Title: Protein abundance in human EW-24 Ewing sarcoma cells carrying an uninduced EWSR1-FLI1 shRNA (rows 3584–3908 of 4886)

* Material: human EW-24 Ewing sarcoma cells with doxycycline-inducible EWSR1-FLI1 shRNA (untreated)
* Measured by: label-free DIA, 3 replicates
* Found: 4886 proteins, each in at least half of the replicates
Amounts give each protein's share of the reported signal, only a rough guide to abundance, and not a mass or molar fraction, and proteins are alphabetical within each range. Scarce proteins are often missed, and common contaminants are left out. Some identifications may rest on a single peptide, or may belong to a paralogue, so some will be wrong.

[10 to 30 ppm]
* ABHD16A, Phosphatidylserine lipase ABHD16A
* ABI2, Abl interactor 2
* ABRAXAS2, BRISC complex subunit Abraxas 2
* ACP2, Lysosomal acid phosphatase
* ACTB, Actin, cytoplasmic 1
* AGAP3, Arf-GAP with GTPase, ANK repeat and PH domain-containing protein 3
* AK6, Adenylate kinase isoenzyme 6
* ALDH6A1, Methylmalonate-semialdehyde/malonate-semialdehyde dehydrogenase [acylating], mitochondrial
* ALG3, Dol-P-Man:Man(5)GlcNAc(2)-PP-Dol alpha-1,3-mannosyltransferase
* ALG6, Dolichyl pyrophosphate Man9GlcNAc2 alpha-1,3-glucosyltransferase
* ALKAL2, ALK and LTK ligand 2
* ANAPC4, Anaphase-promoting complex subunit 4
* APIP, Methylthioribulose-1-phosphate dehydratase
* ARGLU1, Arginine and glutamate-rich protein 1
* ARHGAP31, Rho GTPase-activating protein 31
* ASCC2, Activating signal cointegrator 1 complex subunit 2
* ASH1L, Histone-lysine N-methyltransferase ASH1L
* ATP2B3, Plasma membrane calcium-transporting ATPase 3
* ATP6AP2, Renin receptor
* B4GAT1, Beta-1,4-glucuronyltransferase 1
* BAIAP2, BAR/IMD domain-containing adapter protein 2
* BCKDHB, 2-oxoisovalerate dehydrogenase subunit beta, mitochondrial
* BCL2, Apoptosis regulator Bcl-2
* BCL2L12, Bcl-2-like protein 12
* BOLA2, BolA-like protein 2
* BRAP, BRCA1-associated protein
* BRD3, Bromodomain-containing protein 3
* CACUL1, CDK2-associated and cullin domain-containing protein 1
* CAND2, Cullin-associated NEDD8-dissociated protein 2
* CAV2, Caveolin-2
* CCNT1, Cyclin-T1
* CD47, Leukocyte surface antigen CD47
* CDC23, Cell division cycle protein 23 homolog
* CEP97, Centrosomal protein of 97 kDa
* CFAP298, Cilia- and flagella-associated protein 298
* CGGBP1, CGG triplet repeat-binding protein 1
* CHD1L, Chromodomain-helicase-DNA-binding protein 1-like
* CHMP3, Charged multivesicular body protein 3
* CHRAC1, Chromatin accessibility complex protein 1
* CNBP, CCHC-type zinc finger nucleic acid binding protein
* CNPY3, Protein canopy homolog 3
* CNTNAP1, Contactin-associated protein 1
* COMMD9, COMM domain-containing protein 9
* COQ5, 2-methoxy-6-polyprenyl-1,4-benzoquinol methylase, mitochondrial
* COX5A, Cytochrome c oxidase subunit 5A, mitochondrial
* COX7A2L, Cytochrome c oxidase subunit 7A2-like, mitochondrial
* CPB2, Carboxypeptidase B2
* CPSF4, Cleavage and polyadenylation specificity factor subunit 4
* CREB1, Cyclic AMP-responsive element-binding protein 1
* CRIM1, Cysteine-rich motor neuron 1 protein
* CSNK1D, Casein kinase I isoform delta
* CSRP2, Cysteine and glycine-rich protein 2
* CSTB, Cystatin-B
* CTNNA2, Catenin alpha-2
* CUX1, Homeobox protein cut-like 1
* CYFIP2, Cytoplasmic FMR1-interacting protein 2
* DAB2, Disabled homolog 2
* DAG1, Dystroglycan 1
* DAPK1, Death-associated protein kinase 1
* DDX51, ATP-dependent RNA helicase DDX51
* DICER1, Endoribonuclease Dicer
* DNAJC5, DnaJ homolog subfamily C member 5
* DTD1, D-aminoacyl-tRNA deacylase 1
* DUOX1, Dual oxidase 1
* EIF2AK4, eIF-2-alpha kinase GCN2
* ELP4, Elongator complex protein 4
* EMC7, Endoplasmic reticulum membrane protein complex subunit 7
* EPN3, Epsin-3
* EPS15, Epidermal growth factor receptor substrate 15
* ERCC3, General transcription and DNA repair factor IIH helicase/translocase subunit XPB
* FADD, FAS-associated death domain protein
* FARP2, FERM, ARHGEF and pleckstrin domain-containing protein 2
* FASTKD5, FAST kinase domain-containing protein 5, mitochondrial
* FKBP5, Peptidyl-prolyl cis-trans isomerase FKBP5
* FLYWCH2, FLYWCH family member 2
* FRMPD3, FERM and PDZ domain-containing protein 3
* FYCO1, FYVE and coiled-coil domain-containing protein 1
* GDAP1, Ganglioside-induced differentiation-associated protein 1
* GNB4, Guanine nucleotide-binding protein subunit beta-4
* GOLGA5, Golgin subfamily A member 5
* GPAT4, Glycerol-3-phosphate acyltransferase 4
* GPC4, Glypican-4
* GPSM1, G-protein-signaling modulator 1
* GRPEL1, GrpE protein homolog 1, mitochondrial
* GSK3A, Glycogen synthase kinase-3 alpha
* GSTM4, Glutathione S-transferase Mu 4
* HAGH, Hydroxyacylglutathione hydrolase, mitochondrial
* HEBP1, Heme-binding protein 1
* HERC2, E3 ubiquitin-protein ligase HERC2
* HIKESHI, Protein Hikeshi
* HMCES, Abasic site processing protein HMCES
* HMG20A, High mobility group protein 20A
* HPF1, Histone PARylation factor 1
* IAH1, Isoamyl acetate-hydrolyzing esterase 1 homolog
* IFIT5, Interferon-induced protein with tetratricopeptide repeats 5
* IFITM3, Interferon-induced transmembrane protein 3
* IMP4, U3 small nucleolar ribonucleoprotein protein IMP4
* INA, Alpha-internexin
* IRS2, Insulin receptor substrate 2
* ISOC1, Isochorismatase domain-containing protein 1
* ISOC2, Isochorismatase domain-containing protein 2
* ITGB8, Integrin beta-8
* KDM4B, Lysine-specific demethylase 4B
* KRTCAP2, Dolichyl-diphosphooligosaccharide--protein glycosyltransferase subunit KCP2
* KYNU, Kynureninase
* L2HGDH, L-2-hydroxyglutarate dehydrogenase, mitochondrial
* L3MBTL3, Lethal(3)malignant brain tumor-like protein 3
* LAMA2, Laminin subunit alpha-2
* LDAH, Lipid droplet-associated hydrolase
* LGALS8, Galectin-8
* LIPA, Lysosomal acid lipase/cholesteryl ester hydrolase
* LPCAT3, Lysophospholipid acyltransferase 5
* LRRC57, Leucine-rich repeat-containing protein 57
* LSR, Lipolysis-stimulated lipoprotein receptor
* MALT1, Mucosa-associated lymphoid tissue lymphoma translocation protein 1
* MAPKAPK2, MAP kinase-activated protein kinase 2
* MARF1, Meiosis regulator and mRNA stability factor 1
* MARK2, Serine/threonine-protein kinase MARK2
* MED1, Mediator of RNA polymerase II transcription subunit 1
* METTL14, N(6)-adenosine-methyltransferase non-catalytic subunit METTL14
* MEX3A, RNA-binding protein MEX3A
* MIEN1, Migration and invasion enhancer 1
* MLLT1, Protein ENL
* MRPL34, Large ribosomal subunit protein bL34m
* MRPS21, Small ribosomal subunit protein bS21m
* MTPN, Myotrophin
* MYO1G, Unconventional myosin-Ig
* NCBP2, Nuclear cap-binding protein subunit 2
* NCOA6, Nuclear receptor coactivator 6
* NDRG2, Protein NDRG2
* NDUFA5, NADH dehydrogenase [ubiquinone] 1 alpha subcomplex subunit 5
* NDUFAF4, NADH dehydrogenase [ubiquinone] 1 alpha subcomplex assembly factor 4
* NDUFS5, NADH dehydrogenase [ubiquinone] iron-sulfur protein 5
* NEDD8, Ubiquitin-like protein NEDD8
* NEFM, Neurofilament medium polypeptide
* NFKBIB, NF-kappa-B inhibitor beta
* NKRF, NF-kappa-B-repressing factor
* NME7, Nucleoside diphosphate kinase homolog 7
* NMRAL1, NmrA-like family domain-containing protein 1
* NOL7, U3 small nucleolar RNA-associated protein NOL7
* NOTCH2, Neurogenic locus notch homolog protein 2
* NPC1, NPC intracellular cholesterol transporter 1
* NPC2, NPC intracellular cholesterol transporter 2
* NSUN4, 5-cytosine rRNA methyltransferase NSUN4
* NT5DC3, 5'-nucleotidase domain-containing protein 3
* NUCB2, Nucleobindin-2
* NUDT16L1, Tudor-interacting repair regulator protein
* OAS3, 2'-5'-oligoadenylate synthase 3
* OSBPL10, Oxysterol-binding protein-related protein 10
* PACS1, Phosphofurin acidic cluster sorting protein 1
* PAK1IP1, p21-activated protein kinase-interacting protein 1
* PATL1, Protein PAT1 homolog 1
* PBX1, Pre-B-cell leukemia transcription factor 1
* PCOLCE2, Procollagen C-endopeptidase enhancer 2
* PDCD2L, Programmed cell death protein 2-like
* PDE5A, cGMP-specific 3',5'-cyclic phosphodiesterase
* PDHX, Pyruvate dehydrogenase protein X component, mitochondrial
* PEX6, Peroxisomal ATPase PEX6
* PFDN5, Prefoldin subunit 5
* PHC3, Polyhomeotic-like protein 3
* PHF23, PHD finger protein 23
* PHLDB1, Pleckstrin homology-like domain family B member 1
* PI4K2A, Phosphatidylinositol 4-kinase type 2-alpha
* PIP4K2A, Phosphatidylinositol 5-phosphate 4-kinase type-2 alpha
* PIP5K1A, Phosphatidylinositol 4-phosphate 5-kinase type-1 alpha
* PLP2, Proteolipid protein 2
* PLXNA2, Plexin-A2
* PNPLA6, Patatin-like phospholipase domain-containing protein 6
* POFUT2, GDP-fucose protein O-fucosyltransferase 2
* POLR1F, DNA-directed RNA polymerase I subunit RPA43
* POLR3F, DNA-directed RNA polymerase III subunit RPC6
* POLRMT, DNA-directed RNA polymerase, mitochondrial
* PPP4R3B, Serine/threonine-protein phosphatase 4 regulatory subunit 3B
* PPP6R2, Serine/threonine-protein phosphatase 6 regulatory subunit 2
* PRKCA, Protein kinase C alpha type
* PRKCD, Protein kinase C delta type
* PTBP3, Polypyrimidine tract-binding protein 3
* PTPRA, Receptor-type tyrosine-protein phosphatase alpha
* QSOX1, Sulfhydryl oxidase 1
* RAB6B, Ras-related protein Rab-6B
* RAB8A, Ras-related protein Rab-8A
* RASA1, Ras GTPase-activating protein 1
* RASSF5, Ras association domain-containing protein 5
* RBBP9, Serine hydrolase RBBP9
* RBM33, RNA-binding protein 33
* RGS9, Regulator of G-protein signaling 9
* ROMO1, Reactive oxygen species modulator 1
* RPAP1, RNA polymerase II-associated protein 1
* RPP25, Ribonuclease P protein subunit p25
* RPS6KA1, Ribosomal protein S6 kinase alpha-1
* RPS6KB1, Ribosomal protein S6 kinase beta-1
* RPUSD2, Pseudouridylate synthase RPUSD2
* RRP15, RRP15-like protein
* RUSF1, RUS family member 1
* SCAF1, Splicing factor, arginine/serine-rich 19
* SCML2, Sex comb on midleg-like protein 2
* SCO1, Protein SCO1 homolog, mitochondrial
* SDHC, Succinate dehydrogenase cytochrome b560 subunit, mitochondrial
* SERPINA5, Plasma serine protease inhibitor
* SFXN3, Sideroflexin-3
* SKP2, S-phase kinase-associated protein 2
* SLC4A2, Anion exchange protein 2
* SLC5A6, Sodium-dependent multivitamin transporter
* SMARCAD1, SWI/SNF-related matrix-associated actin-dependent regulator of chromatin subfamily A containing DEAD/H box 1
* SMG9, Nonsense-mediated mRNA decay factor SMG9
* SNAP23, Synaptosomal-associated protein 23
* SNRNP27, U4/U6.U5 small nuclear ribonucleoprotein 27 kDa protein
* SOWAHC, Ankyrin repeat domain-containing protein SOWAHC
* SP1, Transcription factor Sp1
* SPNS1, Protein spinster homolog 1
* SPRYD4, SPRY domain-containing protein 4
* SRFBP1, Serum response factor-binding protein 1
* SRGAP2, SLIT-ROBO Rho GTPase-activating protein 2
* SSC5D, Soluble scavenger receptor cysteine-rich domain-containing protein SSC5D
* STAG1, Cohesin subunit SA-1
* STK39, STE20/SPS1-related proline-alanine-rich protein kinase
* STX4, Syntaxin-4
* STX5, Syntaxin-5
* SUMO1, Small ubiquitin-related modifier 1
* SYAP1, Synapse-associated protein 1
* SYNGR1, Synaptogyrin-1
* TBC1D8B, TBC1 domain family member 8B
* TCF12, Transcription factor 12
* TDRKH, Tudor and KH domain-containing protein
* TMEM167A, Protein kish-A
* TMEM192, Transmembrane protein 192
* TMEM209, Transmembrane protein 209
* TNFRSF10B, Tumor necrosis factor receptor superfamily member 10B
* TOLLIP, Toll-interacting protein
* TOM1, Target of Myb1 membrane trafficking protein
* TOM1L1, TOM1-like protein 1
* TPRKB, EKC/KEOPS complex subunit TPRKB
* TRIM21, E3 ubiquitin-protein ligase TRIM21
* TRMT61A, tRNA (adenine(58)-N(1))-methyltransferase catalytic subunit TRMT61A
* TXNDC17, Thioredoxin domain-containing protein 17
* UBL5, Ubiquitin-like protein 5
* UBQLN1, Ubiquilin-1
* UPF3B, Regulator of nonsense transcripts 3B
* UQCC1, Ubiquinol-cytochrome c reductase complex assembly factor 1
* VKORC1L1, Vitamin K epoxide reductase complex subunit 1-like protein 1
* VPS11, Vacuolar protein sorting-associated protein 11 homolog
* WDR74, WD repeat-containing protein 74
* WDR81, WD repeat-containing protein 81
* WRNIP1, ATPase WRNIP1
* XPO6, Exportin-6
* ZCCHC17, Zinc finger CCHC domain-containing protein 17
* ZFYVE1, Zinc finger FYVE domain-containing protein 1
* ZNF385A, Zinc finger protein 385A
* ZNF609, Zinc finger protein 609

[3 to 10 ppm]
* ABCB7, Iron-sulfur clusters transporter ABCB7, mitochondrial
* ADD2, Beta-adducin
* AKAP17A, A-kinase anchor protein 17A
* AKT1S1, Proline-rich AKT1 substrate 1
* AP1S2, AP-1 complex subunit sigma-2
* ARHGEF25, Rho guanine nucleotide exchange factor 25
* ATAD2, ATPase family AAA domain-containing protein 2
* ATP4A, Potassium-transporting ATPase alpha chain 1
* BCKDHA, 2-oxoisovalerate dehydrogenase subunit alpha, mitochondrial
* BRD8, Bromodomain-containing protein 8
* CD46, Membrane cofactor protein
* CILP, Cartilage intermediate layer protein 1
* COL18A1, Collagen alpha-1(XVIII) chain
* DEGS1, Sphingolipid delta(4)-desaturase DES1
* DENND2A, DENN domain-containing protein 2A
* DNAJC17, DnaJ homolog subfamily C member 17
* DNMBP, Dynamin-binding protein
* EI24, Etoposide-induced protein 2.4 homolog
* EML1, Echinoderm microtubule-associated protein-like 1
* GFM2, Ribosome-releasing factor 2, mitochondrial
* GHITM, Growth hormone-inducible transmembrane protein
* GLA, Alpha-galactosidase A
* GPAM, Glycerol-3-phosphate acyltransferase 1, mitochondrial
* GPN1, GPN-loop GTPase 1
* H3-4, Histone H3.1t
* KIF13B, Kinesin-like protein KIF13B
* KIRREL1, Kin of IRRE-like protein 1
* LDLRAP1, Low density lipoprotein receptor adapter protein 1
* LUM, Lumican
* MBNL1, Muscleblind-like protein 1
* MCRS1, Microspherule protein 1
* MECP2, Methyl-CpG-binding protein 2
* MED20, Mediator of RNA polymerase II transcription subunit 20
* MED24, Mediator of RNA polymerase II transcription subunit 24
* MYD88, Myeloid differentiation primary response protein MyD88
* NCS1, Neuronal calcium sensor 1
* NDUFA6, NADH dehydrogenase [ubiquinone] 1 alpha subcomplex subunit 6
* NDUFAF3, NADH dehydrogenase [ubiquinone] 1 alpha subcomplex assembly factor 3
* NOM1, Nucleolar MIF4G domain-containing protein 1
* NOMO2, BOS complex subunit NOMO2
* NOP9, Nucleolar protein 9
* NUMB, Protein numb homolog
* PDE6D, Retinal rod rhodopsin-sensitive cGMP 3',5'-cyclic phosphodiesterase subunit delta
* PFKFB3, 6-phosphofructo-2-kinase/fructose-2,6-bisphosphatase 3
* PIP4P1, Type 1 phosphatidylinositol 4,5-bisphosphate 4-phosphatase
* POLR3E, DNA-directed RNA polymerase III subunit RPC5
* POP7, Ribonuclease P protein subunit p20
* PRCC, Proline-rich protein PRCC
* PRKACG, cAMP-dependent protein kinase catalytic subunit gamma
* PRRC2B, Protein PRRC2B
* PTPN14, Tyrosine-protein phosphatase non-receptor type 14
* QSOX2, Sulfhydryl oxidase 2
* RAB11FIP1, Rab11 family-interacting protein 1
* RAB2B, Ras-related protein Rab-2B
* RABAC1, Prenylated Rab acceptor protein 1
* RPS19BP1, Active regulator of SIRT1
* RSL24D1, Probable ribosome biogenesis protein RLP24
* S100A14, Protein S100-A14
* SLX9, Ribosome biogenesis protein SLX9 homolog
* SPC25, Kinetochore protein Spc25
* SPOUT1, 28S rRNA (uridine-N(3))-methyltransferase
* SRGAP1, SLIT-ROBO Rho GTPase-activating protein 1
* STX18, Syntaxin-18
* SULT2B1, Sulfotransferase 2B1
* THEM6, Protein THEM6
* TMEM106B, Transmembrane protein 106B
* TMEM245, Transmembrane protein 245
* TSPAN3, Tetraspanin-3
* TTK, Dual specificity protein kinase TTK
* TUBG1, Tubulin gamma-1 chain
* UBL7, Ubiquitin-like protein 7
* USP13, Ubiquitin carboxyl-terminal hydrolase 13
* VAMP7, Vesicle-associated membrane protein 7
* VPS35L, VPS35 endosomal protein-sorting factor-like
* YIF1B, Protein YIF1B
* ZWILCH, Protein zwilch homolog